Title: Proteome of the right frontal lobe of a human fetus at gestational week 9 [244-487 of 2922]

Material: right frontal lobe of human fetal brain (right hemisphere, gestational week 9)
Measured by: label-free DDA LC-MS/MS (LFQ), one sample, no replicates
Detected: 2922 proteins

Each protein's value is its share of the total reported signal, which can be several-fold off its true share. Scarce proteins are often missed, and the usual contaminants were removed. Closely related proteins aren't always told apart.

{"symbol": "EEF1D", "protein id": "P29692", "name": "Elongation factor 1-delta", "abundance (%)": 0.071}
{"symbol": "RPL7", "protein id": "P18124", "name": "Large ribosomal subunit protein uL30", "abundance (%)": 0.071}
{"symbol": "PARP1", "protein id": "P09874", "name": "Poly [ADP-ribose] polymerase 1", "abundance (%)": 0.071}
{"symbol": "TUBB4A", "protein id": "P04350", "name": "Tubulin beta-4A chain", "abundance (%)": 0.071}
{"symbol": "EZR", "protein id": "P15311", "name": "Ezrin", "abundance (%)": 0.07}
{"symbol": "RPL24", "protein id": "P83731", "name": "Large ribosomal subunit protein eL24", "abundance (%)": 0.07}
{"symbol": "RPL23A", "protein id": "P62750", "name": "Large ribosomal subunit protein uL23", "abundance (%)": 0.07}
{"symbol": "RPL4", "protein id": "P36578", "name": "Large ribosomal subunit protein uL4", "abundance (%)": 0.07}
{"symbol": "CANX", "protein id": "P27824", "name": "Calnexin", "abundance (%)": 0.069}
{"symbol": "PRMT1", "protein id": "Q99873", "name": "Protein arginine N-methyltransferase 1", "abundance (%)": 0.069}
{"symbol": "RBM12", "protein id": "Q9NTZ6", "name": "RNA-binding protein 12", "abundance (%)": 0.069}
{"symbol": "PAICS", "protein id": "P22234", "name": "Bifunctional phosphoribosylaminoimidazole carboxylase/phosphoribosylaminoimidazole succinocarboxamide synthetase", "abundance (%)": 0.068}
{"symbol": "HNRNPH3", "protein id": "P31942", "name": "Heterogeneous nuclear ribonucleoprotein H3", "abundance (%)": 0.068}
{"symbol": "CALB2", "protein id": "P22676", "name": "Calretinin", "abundance (%)": 0.068}
{"symbol": "GNB2", "protein id": "P62879", "name": "Guanine nucleotide-binding protein G(I)/G(S)/G(T) subunit beta-2", "abundance (%)": 0.067}
{"symbol": "SSB", "protein id": "P05455", "name": "Lupus La protein", "abundance (%)": 0.067}
{"symbol": "RACK1", "protein id": "P63244", "name": "Small ribosomal subunit protein RACK1", "abundance (%)": 0.067}
{"symbol": "AARS1", "protein id": "P49588", "name": "Alanine--tRNA ligase, cytoplasmic", "abundance (%)": 0.067}
{"symbol": "JPT1", "protein id": "Q9UK76", "name": "Jupiter microtubule associated homolog 1", "abundance (%)": 0.066}
{"symbol": "CLIC1", "protein id": "O00299", "name": "Chloride intracellular channel protein 1", "abundance (%)": 0.065}
{"symbol": "AHNAK", "protein id": "Q09666", "name": "Neuroblast differentiation-associated protein AHNAK", "abundance (%)": 0.065}
{"symbol": "VDAC1", "protein id": "P21796", "name": "Non-selective voltage-gated ion channel VDAC1", "abundance (%)": 0.065}
{"symbol": "PAFAH1B2", "protein id": "P68402", "name": "Platelet-activating factor acetylhydrolase IB subunit alpha2", "abundance (%)": 0.065}
{"symbol": "SRSF2", "protein id": "Q01130", "name": "Serine/arginine-rich splicing factor 2", "abundance (%)": 0.064}
{"symbol": "CAPRIN1", "protein id": "Q14444", "name": "Caprin-1", "abundance (%)": 0.064}
{"symbol": "COL1A1", "protein id": "P02452", "name": "Collagen alpha-1(I) chain", "abundance (%)": 0.064}
{"symbol": "AMBP", "protein id": "P02760", "name": "Protein AMBP", "abundance (%)": 0.064}
{"symbol": "SNRPD3", "protein id": "P62318", "name": "Small nuclear ribonucleoprotein Sm D3", "abundance (%)": 0.064}
{"symbol": "KPNB1", "protein id": "Q14974", "name": "Importin subunit beta-1", "abundance (%)": 0.064}
{"symbol": "PSMA5", "protein id": "P28066", "name": "Proteasome subunit alpha type-5", "abundance (%)": 0.064}
{"symbol": "SERPINH1", "protein id": "P50454", "name": "Serpin H1", "abundance (%)": 0.063}
{"symbol": "SEPTIN7", "protein id": "Q16181", "name": "Septin-7", "abundance (%)": 0.063}
{"symbol": "SYNE1", "protein id": "Q8NF91", "name": "Nesprin-1", "abundance (%)": 0.063}
{"symbol": "RTN4", "protein id": "Q9NQC3", "name": "Reticulon-4", "abundance (%)": 0.063}
{"symbol": "RPS21", "protein id": "P63220", "name": "Small ribosomal subunit protein eS21", "abundance (%)": 0.063}
{"symbol": "IDH1", "protein id": "O75874", "name": "Isocitrate dehydrogenase [NADP] cytoplasmic", "abundance (%)": 0.063}
{"symbol": "RPS2", "protein id": "P15880", "name": "Small ribosomal subunit protein uS5", "abundance (%)": 0.063}
{"symbol": "DCX", "protein id": "O43602", "name": "Neuronal migration protein doublecortin", "abundance (%)": 0.062}
{"symbol": "AKR1A1", "protein id": "P14550", "name": "Aldo-keto reductase family 1 member A1", "abundance (%)": 0.062}
{"symbol": "XRCC5", "protein id": "P13010", "name": "X-ray repair cross-complementing protein 5", "abundance (%)": 0.062}
{"symbol": "VDAC2", "protein id": "P45880", "name": "Non-selective voltage-gated ion channel VDAC2", "abundance (%)": 0.061}
{"symbol": "GNG2", "protein id": "P59768", "name": "Guanine nucleotide-binding protein G(I)/G(S)/G(O) subunit gamma-2", "abundance (%)": 0.061}
{"symbol": "PAFAH1B1", "protein id": "P43034", "name": "Platelet-activating factor acetylhydrolase IB subunit beta", "abundance (%)": 0.06}
{"symbol": "PRKCSH", "protein id": "P14314", "name": "Glucosidase 2 subunit beta", "abundance (%)": 0.06}
{"symbol": "CCT7", "protein id": "Q99832", "name": "T-complex protein 1 subunit eta", "abundance (%)": 0.06}
{"symbol": "HSPE1", "protein id": "P61604", "name": "10 kDa heat shock protein, mitochondrial", "abundance (%)": 0.059}
{"symbol": "PRDX6", "protein id": "P30041", "name": "Peroxiredoxin-6", "abundance (%)": 0.059}
{"symbol": "PLXNA1", "protein id": "Q9UIW2", "name": "Plexin-A1", "abundance (%)": 0.059}
{"symbol": "RPS8", "protein id": "P62241", "name": "Small ribosomal subunit protein eS8", "abundance (%)": 0.059}
{"symbol": "CLTC", "protein id": "Q00610", "name": "Clathrin heavy chain 1", "abundance (%)": 0.058}
{"symbol": "AKR1B1", "protein id": "P15121", "name": "Aldo-keto reductase family 1 member B1", "abundance (%)": 0.058}
{"symbol": "SUB1", "protein id": "P53999", "name": "Activated RNA polymerase II transcriptional coactivator p15", "abundance (%)": 0.058}
{"symbol": "ANXA5", "protein id": "P08758", "name": "Annexin A5", "abundance (%)": 0.056}
{"symbol": "DSTN", "protein id": "P60981", "name": "Destrin", "abundance (%)": 0.056}
{"symbol": "MYL12A/MYL12B/MYL9", "protein id": "P19105", "name": "Myosin regulatory light chain 12A", "abundance (%)": 0.056}
{"symbol": "RPL8", "protein id": "P62917", "name": "Large ribosomal subunit protein uL2", "abundance (%)": 0.056}
{"symbol": "SEPTIN11", "protein id": "Q9NVA2", "name": "Septin-11", "abundance (%)": 0.056}
{"symbol": "ACTR1A", "protein id": "P61163", "name": "Alpha-centractin", "abundance (%)": 0.056}
{"symbol": "RAC1/RAC2", "protein id": "P63000", "name": "Ras-related C3 botulinum toxin substrate 1", "abundance (%)": 0.056}
{"symbol": "TFG", "protein id": "Q92734", "name": "Protein TFG", "abundance (%)": 0.056}
{"symbol": "GPM6A", "protein id": "P51674", "name": "Neuronal membrane glycoprotein M6-a", "abundance (%)": 0.056}
{"symbol": "DDX39B", "protein id": "Q13838", "name": "Spliceosome RNA helicase DDX39B", "abundance (%)": 0.056}
{"symbol": "HDAC2", "protein id": "Q92769", "name": "Histone deacetylase 2", "abundance (%)": 0.056}
{"symbol": "SLC25A6", "protein id": "P12236", "name": "ADP/ATP translocase 3", "abundance (%)": 0.056}
{"symbol": "PPIB", "protein id": "P23284", "name": "Peptidyl-prolyl cis-trans isomerase B", "abundance (%)": 0.055}
{"symbol": "UBE2V2", "protein id": "Q15819", "name": "Ubiquitin-conjugating enzyme E2 variant 2", "abundance (%)": 0.055}
{"symbol": "TXNL1", "protein id": "O43396", "name": "Thioredoxin-like protein 1", "abundance (%)": 0.055}
{"symbol": "SEPTIN2", "protein id": "Q15019", "name": "Septin-2", "abundance (%)": 0.055}
{"symbol": "COX7A2", "protein id": "P14406", "name": "Cytochrome c oxidase subunit 7A2, mitochondrial", "abundance (%)": 0.054}
{"symbol": "H1-0", "protein id": "P07305", "name": "Histone H1.0", "abundance (%)": 0.054}
{"symbol": "SRSF4", "protein id": "Q08170", "name": "Serine/arginine-rich splicing factor 4", "abundance (%)": 0.053}
{"symbol": "IPO5", "protein id": "O00410", "name": "Importin-5", "abundance (%)": 0.053}
{"symbol": "MT-CO2", "protein id": "P00403", "name": "Cytochrome c oxidase subunit 2", "abundance (%)": 0.053}
{"symbol": "CSTB", "protein id": "P04080", "name": "Cystatin-B", "abundance (%)": 0.053}
{"symbol": "CBX3", "protein id": "Q13185", "name": "Chromobox protein homolog 3", "abundance (%)": 0.053}
{"symbol": "CCT3", "protein id": "P49368", "name": "T-complex protein 1 subunit gamma", "abundance (%)": 0.052}
{"symbol": "MPST", "protein id": "P25325", "name": "3-mercaptopyruvate sulfurtransferase", "abundance (%)": 0.052}
{"symbol": "MYH10", "protein id": "P35580", "name": "Myosin-10", "abundance (%)": 0.052}
{"symbol": "RPS18", "protein id": "P62269", "name": "Small ribosomal subunit protein uS13", "abundance (%)": 0.052}
{"symbol": "CCT6A", "protein id": "P40227", "name": "T-complex protein 1 subunit zeta", "abundance (%)": 0.051}
{"symbol": "CAND1", "protein id": "Q86VP6", "name": "Cullin-associated NEDD8-dissociated protein 1", "abundance (%)": 0.051}
{"symbol": "TCP1", "protein id": "P17987", "name": "T-complex protein 1 subunit alpha", "abundance (%)": 0.051}
{"symbol": "RPS5", "protein id": "P46782", "name": "Small ribosomal subunit protein uS7", "abundance (%)": 0.051}
{"symbol": "SPTAN1", "protein id": "Q13813", "name": "Spectrin alpha chain, non-erythrocytic 1", "abundance (%)": 0.05}
{"symbol": "SF3B3", "protein id": "Q15393", "name": "Splicing factor 3B subunit 3", "abundance (%)": 0.05}
{"symbol": "AHCY", "protein id": "P23526", "name": "Adenosylhomocysteinase", "abundance (%)": 0.05}
{"symbol": "TPM2", "protein id": "P07951", "name": "Tropomyosin beta chain", "abundance (%)": 0.05}
{"symbol": "MAPRE1", "protein id": "Q15691", "name": "Microtubule-associated protein RP/EB family member 1", "abundance (%)": 0.05}
{"symbol": "APEX1", "protein id": "P27695", "name": "DNA repair nuclease/redox regulator APEX1", "abundance (%)": 0.05}
{"symbol": "ARL3", "protein id": "P36405", "name": "ADP-ribosylation factor-like protein 3", "abundance (%)": 0.05}
{"symbol": "CLIC4", "protein id": "Q9Y696", "name": "Chloride intracellular channel protein 4", "abundance (%)": 0.05}
{"symbol": "COL1A2", "protein id": "P08123", "name": "Collagen alpha-2(I) chain", "abundance (%)": 0.049}
{"symbol": "CDC42", "protein id": "P60953", "name": "Cell division control protein 42 homolog", "abundance (%)": 0.049}
{"symbol": "HSPA9", "protein id": "P38646", "name": "Stress-70 protein, mitochondrial", "abundance (%)": 0.049}
{"symbol": "LASP1", "protein id": "Q14847", "name": "LIM and SH3 domain protein 1", "abundance (%)": 0.049}
{"symbol": "SLC25A3", "protein id": "Q00325", "name": "Solute carrier family 25 member 3", "abundance (%)": 0.049}
{"symbol": "RPL18A", "protein id": "Q02543", "name": "Large ribosomal subunit protein eL20", "abundance (%)": 0.049}
{"symbol": "SCRN1", "protein id": "Q12765", "name": "Secernin-1", "abundance (%)": 0.048}
{"symbol": "TBCB", "protein id": "Q99426", "name": "Tubulin-folding cofactor B", "abundance (%)": 0.048}
{"symbol": "TAF15", "protein id": "Q92804", "name": "TATA-binding protein-associated factor 2N", "abundance (%)": 0.048}
{"symbol": "ATP5PB", "protein id": "P24539", "name": "ATP synthase peripheral stalk subunit b, mitochondrial", "abundance (%)": 0.048}
{"symbol": "CORO1C", "protein id": "Q9ULV4", "name": "Coronin-1C", "abundance (%)": 0.048}
{"symbol": "P4HB", "protein id": "P07237", "name": "Protein disulfide-isomerase", "abundance (%)": 0.048}
{"symbol": "RPS13", "protein id": "P62277", "name": "Small ribosomal subunit protein uS15", "abundance (%)": 0.048}
{"symbol": "HDGF", "protein id": "P51858", "name": "Hepatoma-derived growth factor", "abundance (%)": 0.048}
{"symbol": "LLGL1", "protein id": "Q15334", "name": "Lethal(2) giant larvae protein homolog 1", "abundance (%)": 0.047}
{"symbol": "USP5", "protein id": "P45974", "name": "Ubiquitin carboxyl-terminal hydrolase 5", "abundance (%)": 0.047}
{"symbol": "PTGES3", "protein id": "Q15185", "name": "Prostaglandin E synthase 3", "abundance (%)": 0.047}
{"symbol": "CRABP1", "protein id": "P29762", "name": "Cellular retinoic acid-binding protein 1", "abundance (%)": 0.047}
{"symbol": "LSM5", "protein id": "Q9Y4Y9", "name": "U6 snRNA-associated Sm-like protein LSm5", "abundance (%)": 0.047}
{"symbol": "MCM3", "protein id": "P25205", "name": "DNA replication licensing factor MCM3", "abundance (%)": 0.047}
{"symbol": "FKBP4", "protein id": "Q02790", "name": "Peptidyl-prolyl cis-trans isomerase FKBP4", "abundance (%)": 0.047}
{"symbol": "ADH5", "protein id": "P11766", "name": "Alcohol dehydrogenase class-3", "abundance (%)": 0.047}
{"symbol": "ATP1A3", "protein id": "P13637", "name": "Sodium/potassium-transporting ATPase subunit alpha-3", "abundance (%)": 0.047}
{"symbol": "PA2G4", "protein id": "Q9UQ80", "name": "Proliferation-associated protein 2G4", "abundance (%)": 0.047}
{"symbol": "SEC22B", "protein id": "O75396", "name": "Vesicle-trafficking protein SEC22b", "abundance (%)": 0.046}
{"symbol": "RPS17", "protein id": "P08708", "name": "Small ribosomal subunit protein eS17", "abundance (%)": 0.046}
{"symbol": "TBCA", "protein id": "O75347", "name": "Tubulin-specific chaperone A", "abundance (%)": 0.046}
{"symbol": "CAPZB", "protein id": "P47756", "name": "F-actin-capping protein subunit beta", "abundance (%)": 0.046}
{"symbol": "RAB2A", "protein id": "P61019", "name": "Ras-related protein Rab-2A", "abundance (%)": 0.046}
{"symbol": "MYH9", "protein id": "P35579", "name": "Myosin-9", "abundance (%)": 0.046}
{"symbol": "TTN", "protein id": "Q8WZ42", "name": "Titin", "abundance (%)": 0.045}
{"symbol": "CBX5", "protein id": "P45973", "name": "Chromobox protein homolog 5", "abundance (%)": 0.045}
{"symbol": "RPS19", "protein id": "P39019", "name": "Small ribosomal subunit protein eS19", "abundance (%)": 0.045}
{"symbol": "RPS10", "protein id": "P46783", "name": "Small ribosomal subunit protein eS10", "abundance (%)": 0.045}
{"symbol": "RBP1", "protein id": "P09455", "name": "Retinol-binding protein 1", "abundance (%)": 0.045}
{"symbol": "CREBBP", "protein id": "Q92793", "name": "CREB-binding protein", "abundance (%)": 0.044}
{"symbol": "OTUB1", "protein id": "Q96FW1", "name": "Ubiquitin thioesterase OTUB1", "abundance (%)": 0.044}
{"symbol": "BUB3", "protein id": "O43684", "name": "Mitotic checkpoint protein BUB3", "abundance (%)": 0.044}
{"symbol": "PRDX4", "protein id": "Q13162", "name": "Peroxiredoxin-4", "abundance (%)": 0.044}
{"symbol": "HACD3", "protein id": "Q9P035", "name": "Very-long-chain (3R)-3-hydroxyacyl-CoA dehydratase 3", "abundance (%)": 0.044}
{"symbol": "ALYREF", "protein id": "Q86V81", "name": "THO complex subunit 4", "abundance (%)": 0.044}
{"symbol": "RAB7A", "protein id": "P51149", "name": "Ras-related protein Rab-7a", "abundance (%)": 0.044}
{"symbol": "UBQLN1", "protein id": "Q9UMX0", "name": "Ubiquilin-1", "abundance (%)": 0.044}
{"symbol": "RPL19", "protein id": "P84098", "name": "Large ribosomal subunit protein eL19", "abundance (%)": 0.044}
{"symbol": "CNDP2", "protein id": "Q96KP4", "name": "Cytosolic non-specific dipeptidase", "abundance (%)": 0.044}
{"symbol": "RPS26/RPS26P11", "protein id": "P62854", "name": "Small ribosomal subunit protein eS26", "abundance (%)": 0.044}
{"symbol": "GNAO1", "protein id": "P09471", "name": "Guanine nucleotide-binding protein G(o) subunit alpha", "abundance (%)": 0.044}
{"symbol": "SH3BGRL", "protein id": "O75368", "name": "Adapter SH3BGRL", "abundance (%)": 0.044}
{"symbol": "ZNF207", "protein id": "O43670", "name": "BUB3-interacting and GLEBS motif-containing protein ZNF207", "abundance (%)": 0.044}
{"symbol": "HSPA4", "protein id": "P34932", "name": "Heat shock 70 kDa protein 4", "abundance (%)": 0.043}
{"symbol": "RPL3", "protein id": "P39023", "name": "Large ribosomal subunit protein uL3", "abundance (%)": 0.043}
{"symbol": "ACTR2", "protein id": "P61160", "name": "Actin-related protein 2", "abundance (%)": 0.043}
{"symbol": "ACTN4", "protein id": "O43707", "name": "Alpha-actinin-4", "abundance (%)": 0.043}
{"symbol": "UQCRC2", "protein id": "P22695", "name": "Cytochrome b-c1 complex subunit 2, mitochondrial", "abundance (%)": 0.043}
{"symbol": "ELAVL1", "protein id": "Q15717", "name": "ELAV-like protein 1", "abundance (%)": 0.043}
{"symbol": "AP2B1", "protein id": "P63010", "name": "AP-2 complex subunit beta", "abundance (%)": 0.043}
{"symbol": "DYNC1H1", "protein id": "Q14204", "name": "Cytoplasmic dynein 1 heavy chain 1", "abundance (%)": 0.042}
{"symbol": "GPC4", "protein id": "O75487", "name": "Glypican-4", "abundance (%)": 0.042}
{"symbol": "ISYNA1", "protein id": "Q9NPH2", "name": "Inositol-3-phosphate synthase 1", "abundance (%)": 0.042}
{"symbol": "RNH1", "protein id": "P13489", "name": "Ribonuclease inhibitor", "abundance (%)": 0.042}
{"symbol": "RAB5C", "protein id": "P51148", "name": "Ras-related protein Rab-5C", "abundance (%)": 0.042}
{"symbol": "SF3B2", "protein id": "Q13435", "name": "Splicing factor 3B subunit 2", "abundance (%)": 0.042}
{"symbol": "RPS11", "protein id": "P62280", "name": "Small ribosomal subunit protein uS17", "abundance (%)": 0.042}
{"symbol": "RPS16", "protein id": "P62249", "name": "Small ribosomal subunit protein uS9", "abundance (%)": 0.042}
{"symbol": "NUDC", "protein id": "Q9Y266", "name": "Nuclear migration protein nudC", "abundance (%)": 0.042}
{"symbol": "CTNNA1", "protein id": "P35221", "name": "Catenin alpha-1", "abundance (%)": 0.041}
{"symbol": "SFRP1", "protein id": "Q8N474", "name": "Secreted frizzled-related protein 1", "abundance (%)": 0.041}
{"symbol": "PTBP2", "protein id": "Q9UKA9", "name": "Polypyrimidine tract-binding protein 2", "abundance (%)": 0.041}
{"symbol": "LSM3", "protein id": "P62310", "name": "U6 snRNA-associated Sm-like protein LSm3", "abundance (%)": 0.041}
{"symbol": "RPS3A", "protein id": "P61247", "name": "Small ribosomal subunit protein eS1", "abundance (%)": 0.041}
{"symbol": "ALDH7A1", "protein id": "P49419", "name": "Alpha-aminoadipic semialdehyde dehydrogenase", "abundance (%)": 0.041}
{"symbol": "SSBP1", "protein id": "Q04837", "name": "Single-stranded DNA-binding protein, mitochondrial", "abundance (%)": 0.041}
{"symbol": "RPS28", "protein id": "P62857", "name": "Small ribosomal subunit protein eS28", "abundance (%)": 0.041}
{"symbol": "SEPTIN9", "protein id": "Q9UHD8", "name": "Septin-9", "abundance (%)": 0.041}
{"symbol": "CTSD", "protein id": "P07339", "name": "Cathepsin D", "abundance (%)": 0.041}
{"symbol": "RAD23B", "protein id": "P54727", "name": "UV excision repair protein RAD23 homolog B", "abundance (%)": 0.041}
{"symbol": "PHB2", "protein id": "Q99623", "name": "Prohibitin-2", "abundance (%)": 0.041}
{"symbol": "ABCB6", "protein id": "Q9NP58", "name": "ATP-binding cassette sub-family B member 6", "abundance (%)": 0.041}
{"symbol": "CENPV", "protein id": "Q7Z7K6", "name": "Centromere protein V", "abundance (%)": 0.041}
{"symbol": "PSMA6", "protein id": "P60900", "name": "Proteasome subunit alpha type-6", "abundance (%)": 0.04}
{"symbol": "ANXA6", "protein id": "P08133", "name": "Annexin A6", "abundance (%)": 0.04}
{"symbol": "CHCHD2/CHCHD2P9", "protein id": "Q9Y6H1", "name": "Coiled-coil-helix-coiled-coil-helix domain-containing protein 2", "abundance (%)": 0.04}
{"symbol": "ALDOC", "protein id": "P09972", "name": "Fructose-bisphosphate aldolase C", "abundance (%)": 0.04}
{"symbol": "PHPT1", "protein id": "Q9NRX4", "name": "14 kDa phosphohistidine phosphatase", "abundance (%)": 0.04}
{"symbol": "PRDX5", "protein id": "P30044", "name": "Peroxiredoxin-5, mitochondrial", "abundance (%)": 0.04}
{"symbol": "MAT2A", "protein id": "P31153", "name": "S-adenosylmethionine synthase isoform type-2", "abundance (%)": 0.04}
{"symbol": "MTPN", "protein id": "P58546", "name": "Myotrophin", "abundance (%)": 0.04}
{"symbol": "MCM6", "protein id": "Q14566", "name": "DNA replication licensing factor MCM6", "abundance (%)": 0.04}
{"symbol": "DEK", "protein id": "P35659", "name": "Protein DEK", "abundance (%)": 0.039}
{"symbol": "DDX19A", "protein id": "Q9NUU7", "name": "ATP-dependent RNA helicase DDX19A", "abundance (%)": 0.039}
{"symbol": "TUFM", "protein id": "P49411", "name": "Elongation factor Tu, mitochondrial", "abundance (%)": 0.039}
{"symbol": "TARDBP", "protein id": "Q13148", "name": "TAR DNA-binding protein 43", "abundance (%)": 0.039}
{"symbol": "TALDO1", "protein id": "P37837", "name": "Transaldolase", "abundance (%)": 0.039}
{"symbol": "TAGLN2", "protein id": "P37802", "name": "Transgelin-2", "abundance (%)": 0.039}
{"symbol": "COX4I1", "protein id": "P13073", "name": "Cytochrome c oxidase subunit 4 isoform 1, mitochondrial", "abundance (%)": 0.039}
{"symbol": "IMPDH2", "protein id": "P12268", "name": "Inosine-5'-monophosphate dehydrogenase 2", "abundance (%)": 0.039}
{"symbol": "CNBP", "protein id": "P62633", "name": "CCHC-type zinc finger nucleic acid binding protein", "abundance (%)": 0.039}
{"symbol": "GART", "protein id": "P22102", "name": "Trifunctional purine biosynthetic protein adenosine-3", "abundance (%)": 0.039}
{"symbol": "HNRNPUL2", "protein id": "Q1KMD3", "name": "Heterogeneous nuclear ribonucleoprotein U-like protein 2", "abundance (%)": 0.039}
{"symbol": "RPL10A", "protein id": "P62906", "name": "Large ribosomal subunit protein uL1", "abundance (%)": 0.039}
{"symbol": "PABPC1", "protein id": "P11940", "name": "Polyadenylate-binding protein 1", "abundance (%)": 0.039}
{"symbol": "CROCC", "protein id": "Q5TZA2", "name": "Rootletin", "abundance (%)": 0.038}
{"symbol": "APOH", "protein id": "P02749", "name": "Beta-2-glycoprotein 1", "abundance (%)": 0.038}
{"symbol": "RPS6", "protein id": "P62753", "name": "Small ribosomal subunit protein eS6", "abundance (%)": 0.038}
{"symbol": "ANXA1", "protein id": "P04083", "name": "Annexin A1", "abundance (%)": 0.038}
{"symbol": "RHOA", "protein id": "P61586", "name": "Transforming protein RhoA", "abundance (%)": 0.038}
{"symbol": "PHB1", "protein id": "P35232", "name": "Prohibitin 1", "abundance (%)": 0.038}
{"symbol": "DNAJC11", "protein id": "Q9NVH1", "name": "DnaJ homolog subfamily C member 11", "abundance (%)": 0.038}
{"symbol": "VAPA", "protein id": "Q9P0L0", "name": "Vesicle-associated membrane protein-associated protein A", "abundance (%)": 0.038}
{"symbol": "EIF4EBP2", "protein id": "Q13542", "name": "Eukaryotic translation initiation factor 4E-binding protein 2", "abundance (%)": 0.038}
{"symbol": "EEF1B2", "protein id": "P24534", "name": "Elongation factor 1-beta", "abundance (%)": 0.038}
{"symbol": "ARPP19", "protein id": "P56211", "name": "cAMP-regulated phosphoprotein 19", "abundance (%)": 0.038}
{"symbol": "PSMA7", "protein id": "O14818", "name": "Proteasome subunit alpha type-7", "abundance (%)": 0.038}
{"symbol": "SPTBN1", "protein id": "Q01082", "name": "Spectrin beta chain, non-erythrocytic 1", "abundance (%)": 0.037}
{"symbol": "GLOD4", "protein id": "Q9HC38", "name": "Glyoxalase domain-containing protein 4", "abundance (%)": 0.037}
{"symbol": "GANAB", "protein id": "Q14697", "name": "Neutral alpha-glucosidase AB", "abundance (%)": 0.037}
{"symbol": "RPS23", "protein id": "P62266", "name": "Small ribosomal subunit protein uS12", "abundance (%)": 0.037}
{"symbol": "CHTOP", "protein id": "Q9Y3Y2", "name": "Chromatin target of PRMT1 protein", "abundance (%)": 0.037}
{"symbol": "PSMB3", "protein id": "P49720", "name": "Proteasome subunit beta type-3", "abundance (%)": 0.037}
{"symbol": "PAFAH1B3", "protein id": "Q15102", "name": "Platelet-activating factor acetylhydrolase IB subunit alpha1", "abundance (%)": 0.037}
{"symbol": "RALY", "protein id": "Q9UKM9", "name": "RNA-binding protein Raly", "abundance (%)": 0.037}
{"symbol": "RPL27", "protein id": "P61353", "name": "Large ribosomal subunit protein eL27", "abundance (%)": 0.037}
{"symbol": "VDAC3", "protein id": "Q9Y277", "name": "Non-selective voltage-gated ion channel VDAC3", "abundance (%)": 0.037}
{"symbol": "FASN", "protein id": "P49327", "name": "Fatty acid synthase", "abundance (%)": 0.037}
{"symbol": "NSFL1C", "protein id": "Q9UNZ2", "name": "NSFL1 cofactor p47", "abundance (%)": 0.036}
{"symbol": "SARNP", "protein id": "P82979", "name": "SAP domain-containing ribonucleoprotein", "abundance (%)": 0.036}
{"symbol": "GLO1", "protein id": "Q04760", "name": "Lactoylglutathione lyase", "abundance (%)": 0.036}
{"symbol": "CACYBP", "protein id": "Q9HB71", "name": "Calcyclin-binding protein", "abundance (%)": 0.036}
{"symbol": "RPL17", "protein id": "P18621", "name": "Large ribosomal subunit protein uL22", "abundance (%)": 0.036}
{"symbol": "MAPT", "protein id": "P10636", "name": "Microtubule-associated protein tau", "abundance (%)": 0.036}
{"symbol": "ATP5MG", "protein id": "O75964", "name": "ATP synthase F(0) complex subunit g, mitochondrial", "abundance (%)": 0.036}
{"symbol": "NUMA1", "protein id": "Q14980", "name": "Nuclear mitotic apparatus protein 1", "abundance (%)": 0.036}
{"symbol": "MCM4", "protein id": "P33991", "name": "DNA replication licensing factor MCM4", "abundance (%)": 0.036}
{"symbol": "ATP5MK", "protein id": "Q96IX5", "name": "ATP synthase F(0) complex subunit k, mitochondrial", "abundance (%)": 0.036}
{"symbol": "HADHA", "protein id": "P40939", "name": "Trifunctional enzyme subunit alpha, mitochondrial", "abundance (%)": 0.036}
{"symbol": "MTHFD1", "protein id": "P11586", "name": "C-1-tetrahydrofolate synthase, cytoplasmic", "abundance (%)": 0.036}
{"symbol": "APOB", "protein id": "P04114", "name": "Apolipoprotein B-100", "abundance (%)": 0.035}
{"symbol": "ARL6IP1", "protein id": "Q15041", "name": "ADP-ribosylation factor-like protein 6-interacting protein 1", "abundance (%)": 0.035}
{"symbol": "PSMB6", "protein id": "P28072", "name": "Proteasome subunit beta type-6", "abundance (%)": 0.035}
{"symbol": "LMNB2", "protein id": "Q03252", "name": "Lamin-B2", "abundance (%)": 0.035}
{"symbol": "ACTR3", "protein id": "P61158", "name": "Actin-related protein 3", "abundance (%)": 0.035}
{"symbol": "CTNNB1", "protein id": "P35222", "name": "Catenin beta-1", "abundance (%)": 0.035}
{"symbol": "DCLK1", "protein id": "O15075", "name": "Serine/threonine-protein kinase DCLK1", "abundance (%)": 0.035}
{"symbol": "SNRPB2", "protein id": "P08579", "name": "U2 small nuclear ribonucleoprotein B''", "abundance (%)": 0.035}
{"symbol": "EIF4A3", "protein id": "P38919", "name": "Eukaryotic initiation factor 4A-III", "abundance (%)": 0.035}
{"symbol": "RPS25", "protein id": "P62851", "name": "Small ribosomal subunit protein eS25", "abundance (%)": 0.035}
{"symbol": "NFIA", "protein id": "Q12857", "name": "Nuclear factor 1 A-type", "abundance (%)": 0.035}
{"symbol": "RAB11B/RAB11A", "protein id": "Q15907", "name": "Ras-related protein Rab-11B", "abundance (%)": 0.035}
{"symbol": "PDIA4", "protein id": "P13667", "name": "Protein disulfide-isomerase A4", "abundance (%)": 0.035}
{"symbol": "PTPRZ1", "protein id": "P23471", "name": "Receptor-type tyrosine-protein phosphatase zeta", "abundance (%)": 0.035}
{"symbol": "PTN", "protein id": "P21246", "name": "Pleiotrophin", "abundance (%)": 0.034}
{"symbol": "AKAP12", "protein id": "Q02952", "name": "A-kinase anchor protein 12", "abundance (%)": 0.034}
{"symbol": "PALM", "protein id": "O75781", "name": "Paralemmin-1", "abundance (%)": 0.034}